Title: Caenorhabditis elegans pkc-1, Protein kinase C-like 1B

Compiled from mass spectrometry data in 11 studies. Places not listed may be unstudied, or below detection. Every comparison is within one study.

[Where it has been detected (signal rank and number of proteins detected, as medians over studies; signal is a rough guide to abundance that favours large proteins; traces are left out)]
- dauer larva  #1700 of 3100 (1 study)
- L4 larva  #2500 of 6000 (1 study)
- whole animal  #2600 of 5000 (3 studies, 2300 to 2700)
- young adult  #2800 of 5200 (2 studies, 2700 to 2900)
- whole body  #2900 of 5300 (2 studies, 2700 to 3100)
- whole organism  #3300 of 5100 (3 studies, 2200 to 3600)